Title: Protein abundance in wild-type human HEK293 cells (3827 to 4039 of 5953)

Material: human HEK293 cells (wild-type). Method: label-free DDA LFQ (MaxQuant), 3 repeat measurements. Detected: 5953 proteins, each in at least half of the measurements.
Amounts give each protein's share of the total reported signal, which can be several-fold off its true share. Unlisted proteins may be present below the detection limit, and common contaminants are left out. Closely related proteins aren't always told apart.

TRMT1 (tRNA (guanine(26)-N(2))-dimethyltransferase): 22 ppm; NME3 (Nucleoside diphosphate kinase 3): 22 ppm; BAK1 (Bcl-2 homologous antagonist/killer): 22 ppm; GINS2 (DNA replication complex GINS protein PSF2): 22 ppm; C2orf49 (Ashwin): 22 ppm; WAC (WW domain-containing adapter protein with coiled-coil): 22 ppm; NDUFA11 (NADH dehydrogenase [ubiquinone] 1 alpha subcomplex subunit 11): 22 ppm; DDA1 (DET1- and DDB1-associated protein 1): 21 ppm; IFI16 (Gamma-interferon-inducible protein 16): 21 ppm; TARBP1 (tRNA (guanosine(18)-2'-O)-methyltransferase TARBP1): 21 ppm; OSBPL11 (Oxysterol-binding protein-related protein 11): 21 ppm; EIF2D (Eukaryotic translation initiation factor 2D): 21 ppm; NDC80 (Kinetochore protein NDC80 homolog): 21 ppm; WDR4 (tRNA (guanine-N(7)-)-methyltransferase non-catalytic subunit WDR4): 21 ppm; GALNT7 (N-acetylgalactosaminyltransferase 7): 21 ppm; SIN3B (Paired amphipathic helix protein Sin3b): 21 ppm; NT5C (5'(3')-deoxyribonucleotidase, cytosolic type): 21 ppm; ABR (Active breakpoint cluster region-related protein): 21 ppm; TOR1B (Torsin-1B): 21 ppm; THUMPD1 (THUMP domain-containing protein 1): 21 ppm; PTDSS1 (Phosphatidylserine synthase 1): 21 ppm; LRCH2 (Leucine-rich repeat and calponin homology domain-containing protein 2): 21 ppm; MBD1 (Methyl-CpG-binding domain protein 1): 21 ppm; GMNN (Geminin): 21 ppm; NMD3 (60S ribosomal export protein NMD3): 21 ppm; CANT1 (Soluble calcium-activated nucleotidase 1): 21 ppm; CDC42BPB (Serine/threonine-protein kinase MRCK beta): 21 ppm; C1orf198 (Uncharacterized protein C1orf198): 21 ppm; NDUFAF5 (Arginine-hydroxylase NDUFAF5, mitochondrial): 21 ppm; WASF2 (Actin-binding protein WASF2): 21 ppm.
TRMT2A (tRNA (uracil-5-)-methyltransferase homolog A): 21 ppm; EXOC1 (Exocyst complex component 1): 21 ppm; GATA6 (Transcription factor GATA-6): 21 ppm; ZFP91 (E3 ubiquitin-protein ligase ZFP91): 21 ppm; LIMS1/LIMS2 (LIM and senescent cell antigen-like-containing domain protein 1): 21 ppm; RFC1 (Replication factor C subunit 1): 21 ppm; POLR3A (DNA-directed RNA polymerase III subunit RPC1): 21 ppm; FADD (FAS-associated death domain protein): 21 ppm; VPS33B (Vacuolar protein sorting-associated protein 33B): 21 ppm; MSL3 (MSL complex subunit 3): 21 ppm, seen in 2 of 3; TUBGCP3 (Gamma-tubulin complex component 3): 21 ppm; CFAP36 (Cilia- and flagella-associated protein 36): 21 ppm; ELP2 (Elongator complex protein 2): 21 ppm; USP13 (Ubiquitin carboxyl-terminal hydrolase 13): 21 ppm; NFYC (Nuclear transcription factor Y subunit gamma): 21 ppm; HEATR3 (HEAT repeat-containing protein 3): 21 ppm; INTS14 (Integrator complex subunit 14): 21 ppm; NEDD1 (Protein NEDD1): 21 ppm; NF2 (Merlin): 21 ppm; NT5C2 (Cytosolic purine 5'-nucleotidase): 21 ppm; ATP6V0A2 (V-type proton ATPase 116 kDa subunit a 2): 21 ppm; PDXP (Chronophin): 21 ppm; HS1BP3 (HCLS1-binding protein 3): 21 ppm; GRPEL2 (GrpE protein homolog 2, mitochondrial): 21 ppm; PLCB3 (1-phosphatidylinositol 4,5-bisphosphate phosphodiesterase beta-3): 21 ppm; AKAP9 (A-kinase anchor protein 9): 21 ppm; ZNF768 (Zinc finger protein 768): 21 ppm, seen in 2 of 3; AK6 (Adenylate kinase isoenzyme 6): 21 ppm; CHMP3 (Charged multivesicular body protein 3): 21 ppm; BOD1 (Biorientation of chromosomes in cell division protein 1): 21 ppm.
OSGEP (tRNA N6-adenosine threonylcarbamoyltransferase): 21 ppm; SEC24A (Protein transport protein Sec24A): 21 ppm; BABAM2 (BRISC and BRCA1-A complex member 2): 21 ppm; PCGF1 (Polycomb group RING finger protein 1): 21 ppm; SDHAF3 (Succinate dehydrogenase assembly factor 3, mitochondrial): 21 ppm; PEX1 (Peroxisomal ATPase PEX1): 21 ppm; CDK5RAP1 (Mitochondrial tRNA methylthiotransferase CDK5RAP1): 21 ppm; DPP9 (Dipeptidyl peptidase 9): 21 ppm; CDC45 (Cell division control protein 45 homolog): 21 ppm; YIPF6 (Protein YIPF6): 21 ppm; DOLPP1 (Dolichyldiphosphatase 1): 21 ppm, seen in 2 of 3; RIOK1 (Serine/threonine-protein kinase RIO1): 21 ppm; ANKRD46 (Ankyrin repeat domain-containing protein 46): 21 ppm; IGF1R (Insulin-like growth factor 1 receptor): 21 ppm; HDDC3 (Guanosine-3',5'-bis(diphosphate) 3'-pyrophosphohydrolase MESH1): 21 ppm; PCCB (Propionyl-CoA carboxylase beta chain, mitochondrial): 21 ppm; KANSL3 (KAT8 regulatory NSL complex subunit 3): 21 ppm; STXBP1 (Syntaxin-binding protein 1): 21 ppm; CASP7 (Caspase-7): 21 ppm; ALG3 (Dol-P-Man:Man(5)GlcNAc(2)-PP-Dol alpha-1,3-mannosyltransferase): 21 ppm; CACTIN (Splicing factor Cactin): 21 ppm; FLYWCH2 (FLYWCH family member 2): 21 ppm; RNF167 (E3 ubiquitin-protein ligase RNF167): 21 ppm; HMGXB4 (HMG domain-containing protein 4): 21 ppm; HLA-B (HLA class I histocompatibility antigen, B alpha chain): 21 ppm, seen in 2 of 3; SMC5 (Structural maintenance of chromosomes protein 5): 21 ppm; NCDN (Neurochondrin): 21 ppm; WDHD1 (WD repeat and HMG-box DNA-binding protein 1): 21 ppm; RANBP9 (Ran-binding protein 9): 21 ppm; PPP4R2 (Serine/threonine-protein phosphatase 4 regulatory subunit 2): 21 ppm.
POP4 (Ribonuclease P protein subunit p29): 21 ppm; PIGU (GPI-anchor transamidase component PIGU): 21 ppm; PRKCE (Protein kinase C epsilon type): 21 ppm, seen in 2 of 3; INSR (Insulin receptor): 21 ppm; COMMD4 (COMM domain-containing protein 4): 21 ppm; PARG (Poly(ADP-ribose) glycohydrolase): 20 ppm; GINS1 (DNA replication complex GINS protein PSF1): 20 ppm; NFYA (Nuclear transcription factor Y subunit alpha): 20 ppm; SPAG5 (Sperm-associated antigen 5): 20 ppm; TP53RK (EKC/KEOPS complex subunit TP53RK): 20 ppm; MKLN1 (Muskelin): 20 ppm; REST (RE1-silencing transcription factor): 20 ppm, seen in 2 of 3; APOL2 (Apolipoprotein L2): 20 ppm; COMMD9 (COMM domain-containing protein 9): 20 ppm; MTR (Methionine synthase): 20 ppm; HSPA2 (Heat shock-related 70 kDa protein 2): 20 ppm; CIT (Citron Rho-interacting kinase): 20 ppm; NUMB (Protein numb homolog): 20 ppm; KCTD15 (BTB/POZ domain-containing protein KCTD15): 20 ppm; UNK (RING finger protein unkempt homolog): 20 ppm; ZMYM2 (Zinc finger MYM-type protein 2): 20 ppm; RFT1 (Man(5)GlcNAc(2)-PP-dolichol translocation protein RFT1): 20 ppm; ZFAND6 (AN1-type zinc finger protein 6): 20 ppm; SLC1A4 (Neutral amino acid transporter A): 20 ppm; C19orf25 (UPF0449 protein C19orf25): 20 ppm; ARL15 (ADP-ribosylation factor-like protein 15): 20 ppm; SCYL2 (SCY1-like protein 2): 20 ppm; SLC25A22 (Mitochondrial glutamate carrier 1): 20 ppm; GTF2E2 (Transcription initiation factor IIE subunit beta): 20 ppm; ERO1B (ERO1-like protein beta): 20 ppm.
RPP25L (Ribonuclease P protein subunit p25-like protein): 20 ppm; HSD17B8 ((3R)-3-hydroxyacyl-CoA dehydrogenase): 20 ppm; YIPF2 (Protein YIPF2): 20 ppm, seen in 2 of 3; PRR12 (Proline-rich protein 12): 20 ppm; C9orf40 (Uncharacterized protein C9orf40): 20 ppm; GPATCH8 (G patch domain-containing protein 8): 20 ppm; BABAM1 (BRISC and BRCA1-A complex member 1): 20 ppm; SDHAF4 (Succinate dehydrogenase assembly factor 4, mitochondrial): 20 ppm; MTFR1L (Mitochondrial fission regulator 1-like): 20 ppm; TMEM102 (Transmembrane protein 102): 20 ppm; WASL (Actin nucleation-promoting factor WASL): 20 ppm; STK24 (Serine/threonine-protein kinase 24): 20 ppm; CCDC93 (Coiled-coil domain-containing protein 93): 20 ppm; HMGCR (3-hydroxy-3-methylglutaryl-coenzyme A reductase): 20 ppm, seen in 2 of 3; ATP2B4 (Plasma membrane calcium-transporting ATPase 4): 20 ppm; LPCAT3 (Lysophospholipid acyltransferase 5): 20 ppm; RCC1L (RCC1-like G exchanging factor-like protein): 20 ppm; ZWILCH (Protein zwilch homolog): 20 ppm; MED1 (Mediator of RNA polymerase II transcription subunit 1): 20 ppm; MTCL2 (Microtubule cross-linking factor 2): 20 ppm; NUDCD3 (NudC domain-containing protein 3): 20 ppm; RELCH (RAB11-binding protein RELCH): 20 ppm; MBLAC2 (Acyl-coenzyme A thioesterase MBLAC2): 20 ppm; ARMC10 (Armadillo repeat-containing protein 10): 20 ppm; MTMR6 (Phosphatidylinositol-3,5-bisphosphate 3-phosphatase MTMR6): 20 ppm, seen in 2 of 3; PPP4R3A (Serine/threonine-protein phosphatase 4 regulatory subunit 3A): 20 ppm; SALL1 (Sal-like protein 1): 20 ppm; GCAT (2-amino-3-ketobutyrate coenzyme A ligase, mitochondrial): 20 ppm; GOLPH3L (Golgi phosphoprotein 3-like): 20 ppm; STARD3NL (STARD3 N-terminal-like protein): 20 ppm.
MINDY3 (Ubiquitin carboxyl-terminal hydrolase MINDY-3): 20 ppm; GBE1 (1,4-alpha-glucan-branching enzyme): 20 ppm; NID1 (Nidogen-1): 20 ppm; CRBN (Protein cereblon): 20 ppm; PPL (Periplakin): 20 ppm, seen in 2 of 3; NHSL1 (NHS-like protein 1): 20 ppm; SDF2 (Stromal cell-derived factor 2): 20 ppm; TJP2 (Tight junction protein 2): 20 ppm; PSTPIP2 (Proline-serine-threonine phosphatase-interacting protein 2): 20 ppm; RRAGC (Ras-related GTP-binding protein C): 20 ppm; ABCC4 (ATP-binding cassette sub-family C member 4): 20 ppm; KCT2 (Keratinocyte-associated transmembrane protein 2): 19 ppm, seen in 2 of 3; VPS33A (Vacuolar protein sorting-associated protein 33A): 19 ppm; GTPBP6 (Putative GTP-binding protein 6): 19 ppm; MPG (DNA-3-methyladenine glycosylase): 19 ppm; GINS4 (DNA replication complex GINS protein SLD5): 19 ppm; PIK3R4 (Phosphoinositide 3-kinase regulatory subunit 4): 19 ppm; DCP2 (m7GpppN-mRNA hydrolase): 19 ppm; ASH2L (Set1/Ash2 histone methyltransferase complex subunit ASH2): 19 ppm; CMBL (Carboxymethylenebutenolidase homolog): 19 ppm; ASAP1 (Arf-GAP with SH3 domain, ANK repeat and PH domain-containing protein 1): 19 ppm; SEPTIN3 (Neuronal-specific septin-3): 19 ppm; POLG (DNA polymerase subunit gamma-1): 19 ppm; CARMIL1 (F-actin-uncapping protein LRRC16A): 19 ppm; RINT1 (RAD50-interacting protein 1): 19 ppm, seen in 2 of 3; SMARCA2 (SWI/SNF-related matrix-associated actin-dependent regulator of chromatin subfamily A member 2): 19 ppm; LPCAT2 (Lysophosphatidylcholine acyltransferase 2): 19 ppm; HECA (Headcase protein homolog): 19 ppm; TRIM33 (E3 ubiquitin-protein ligase TRIM33): 19 ppm; PKN1 (Serine/threonine-protein kinase N1): 19 ppm.
UBL7 (Ubiquitin-like protein 7): 19 ppm; DIP2B (Disco-interacting protein 2 homolog B): 19 ppm; NXT1 (NTF2-related export protein 1): 19 ppm; ARID1B (AT-rich interactive domain-containing protein 1B): 19 ppm; RNF169 (E3 ubiquitin-protein ligase RNF169): 19 ppm; OSTF1 (Osteoclast-stimulating factor 1): 19 ppm; STX17 (Syntaxin-17): 19 ppm; RBM5 (RNA-binding protein 5): 19 ppm; AGPAT4 (1-acyl-sn-glycerol-3-phosphate acyltransferase delta): 19 ppm; TMEM209 (Transmembrane protein 209): 19 ppm; TAB1 (TGF-beta-activated kinase 1 and MAP3K7-binding protein 1): 19 ppm; ITCH (E3 ubiquitin-protein ligase Itchy homolog): 19 ppm; ADO (2-aminoethanethiol dioxygenase): 19 ppm; B3GLCT (Beta-1,3-glucosyltransferase): 19 ppm; SNUPN (Snurportin-1): 19 ppm; DHPS (Deoxyhypusine synthase): 19 ppm; RAI1 (Retinoic acid-induced protein 1): 19 ppm; TTF2 (Transcription termination factor 2): 19 ppm; UBR1 (E3 ubiquitin-protein ligase UBR1): 19 ppm; ASCC1 (Activating signal cointegrator 1 complex subunit 1): 19 ppm; NRP1 (Neuropilin-1): 19 ppm; ITM2C (Integral membrane protein 2C): 19 ppm; GNG10 (Guanine nucleotide-binding protein G(I)/G(S)/G(O) subunit gamma-10): 19 ppm; TRIP11 (Thyroid receptor-interacting protein 11): 19 ppm; RBM15B (Putative RNA-binding protein 15B): 19 ppm; POLR1H (DNA-directed RNA polymerase I subunit RPA12): 19 ppm; KLHDC4 (Kelch domain-containing protein 4): 19 ppm; PARD3 (Partitioning defective 3 homolog): 19 ppm; TBC1D23 (TBC1 domain family member 23): 19 ppm; MT-ND2 (NADH-ubiquinone oxidoreductase chain 2): 19 ppm, seen in 2 of 3.
MCCC1 (Methylcrotonoyl-CoA carboxylase subunit alpha, mitochondrial): 19 ppm; POLR3D (DNA-directed RNA polymerase III subunit RPC4): 19 ppm; PHF8 (Histone lysine demethylase PHF8): 19 ppm.